== Mus musculus Dhx40 (Probable ATP-dependent RNA helicase DHX40) ==

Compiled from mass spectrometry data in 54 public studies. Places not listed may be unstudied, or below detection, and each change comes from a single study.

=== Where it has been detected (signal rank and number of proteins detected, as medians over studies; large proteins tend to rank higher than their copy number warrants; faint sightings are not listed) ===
* posterior presomitic mesoderm	no. 1200 of 7400 (1 study)
* anterior presomitic mesoderm	no. 1600 of 7500 (1 study)
* somites	no. 1700 of 7500 (1 study)
* cortical GFP-negative cells	no. 1600 of 4700 (1 study)
* spermatocytes	no. 2000 of 7000 (1 study)
* mini-oocytes	no. 2000 of 6000 (1 study)
* spermatogonia	no. 2300 of 7300 (1 study)
* round spermatids	no. 2700 of 6100 (2 studies, 2300 to 3000)
* embryonic stem cells	no. 2900 of 7200 (7 studies, 2400 to 4700)
* activated B cells	no. 3500 of 7800 (2 studies, 3200 to 3700)
* retina	no. 3400 of 7300 (1 study)
* testis	no. 3900 of 8400 (3 studies, 3800 to 4900)
* retinal progenitor cells	no. 2900 of 4700 (1 study)
* NSC-34 cells	no. 3500 of 6300 (1 study)
* glomeruli	no. 4700 of 9700 (1 study)
* gastruloids	no. 3400 of 5000 (1 study)
* embryo	no. 3700 of 5700 (1 study)
* embryonic fibroblasts	no. 4300 of 7700 (6 studies, 3200 to 5300)
* CD8+ T cells	no. 4100 of 6700 (3 studies, 2900 to 4700)
* CD4+ T cells	no. 4300 of 7100 (1 study)
* NIH-3T3 cells	no. 4000 of 6200 (2 studies, 3900 to 4200)
* cerebral cortex	no. 4300 of 7000 (1 study)
* blood progenitor cells	no. 4800 of 8300 (1 study)
* ML-1 cells	no. 4500 of 7000 (1 study)
* B cells	no. 4500 of 7000 (2 studies, 4000 to 5000)
* pancreatic islets	no. 5000 of 8500 (2 studies, 4800 to 5200)
* pluripotent stem cells	no. 4600 of 7000 (1 study)
* podocytes	no. 4700 of 7400 (1 study)
* hematopoietic progenitor cells	no. 4500 of 6600 (1 study)
* B16-F10 cells	no. 4900 of 7400 (1 study)
* muscle stem cells	no. 4800 of 6900 (1 study)
* embryo head	no. 5100 of 7400 (1 study)
* liver	no. 6000 of 8900 (3 studies, 2600 to 6600)
* kidney	no. 7100 of 11000 (1 study)

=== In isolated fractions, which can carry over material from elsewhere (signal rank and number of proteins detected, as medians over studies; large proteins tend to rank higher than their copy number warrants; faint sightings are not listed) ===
* pachytene/diplotene/diakinesis spermatocytes, chromatin	no. 130 of 2000 (1 study)
* leptotene/zygotene spermatocytes, chromatin	no. 140 of 1700 (1 study)

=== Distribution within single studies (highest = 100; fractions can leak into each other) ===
* cerebellum 100, hippocampus 48, cerebral cortex 22

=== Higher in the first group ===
* primary B cells from mouse lymph nodes, activated in culture; LPS + IL-4 stimulation vs naive: 3× (n=3)
* splenic CD23+ B cells from mice, purified and stimulated in vitro; TLR9 ligand added vs none, in wild-type B cells stimulated with anti-IgM and anti-CD40: 1.9× (n=4)
* splenic CD23+ B cells from mice, purified and stimulated in vitro; TLR9 ligand added vs none, in Rock1 knockout B cells stimulated with anti-IgM and anti-CD40: 1.6× (n=4)
* cultured mouse cells with mutant ZNG1 vs cultured mouse cells with wild-type ZNG1; ZNG1 mutant vs wild type, both with Beng50: 1.6× (n=4)
* immortalized mouse embryonic fibroblasts; Lonp1 siRNA knockdown (48 h) vs non-targeting siRNA: quantified only in LONP1 KD (n=3)
* mouse embryonic fibroblast (MEF) cells; osmotic stress (sucrose 450 mosm/L, 24 h) vs control medium, both Bpgm knockdown: 1.9× (n=5)
* oocyte-like cells (mini-oocytes) induced in culture from mouse embryonic stem cells vs fully grown oocytes collected from ovaries of mice; 4F mini-oocytes (day 21) vs in vivo fully grown oocytes: 3.9× (n=3)
* oocyte-like cells (mini-oocytes) induced in culture from mouse embryonic stem cells vs fully grown oocytes collected from ovaries of mice; 8F mini-oocytes (day 21) vs in vivo fully grown oocytes: 2× (n=3)
* sorted male germ cells from mouse testis; zygotene vs leptotene spermatocytes: 2.2× (n=3)

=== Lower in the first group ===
* primary B cells from mouse lymph nodes; activated vs naive: 2× (n=3)
* B cells purified from lymph nodes of adult C57BL/6 mice; anti-CD40 (40 h) vs naive: 1.8× (n=3)
* B cells purified from lymph nodes of adult C57BL/6 mice; anti-CD40 + IL-4 (40 h) vs naive: 1.6× (n=3)
* B cells purified from lymph nodes of adult C57BL/6 mice; anti-IgM (40 h) vs naive: 8.6× (n=3)
* B cells purified from lymph nodes of adult C57BL/6 mice; anti-IgM + anti-CD40 (40 h) vs naive: 6.4× (n=3); this study has 2 more such comparisons
* mouse brain endothelial bEnd.3 cells; 5 uM corticosterone (24 h) vs medium control: 1.7× (n=5)
* mouse EPP2 pancreatic cancer cells with doxycycline-induced Cas9; Ctu1 knockout vs control, both DMSO: 1.5× (n=5)
* mouse EPP2 pancreatic cancer cells with doxycycline-induced Cas9; Elp3 knockout vs control, both DMSO: 1.7× (n=5)
* mouse EPP2 pancreatic cancer cells with doxycycline-induced Cas9; Ctu1 knockout vs control, both with 50 nM rapamycin: 1.6× (n=5)
* mouse EPP2 pancreatic cancer cells with doxycycline-induced Cas9; Elp3 knockout vs control, both with 50 nM rapamycin: 1.8× (n=5)
* mouse macrophages in culture; Neisseria OMVs (50 µg/mL, 24 h) vs PBS: 1.9× (n=3)
* cultured primary mouse mast cells; IgE and IL-4 vs untreated: quantified only in untreated (n=4)
* cultured primary mouse mast cells; IgE and IL-33 vs untreated: 2× (n=4)
* cultured primary mouse mast cells; IL-4 and IL-33 vs untreated: quantified only in untreated (n=4)
* sorted male germ cells from mouse testis; early pachytene vs zygotene spermatocytes: 1.7× (n=3)

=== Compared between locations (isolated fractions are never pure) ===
* Mus musculus; GFP-positive interneurons vs GFP-negative cells, both sham: 2.2× higher (n=6)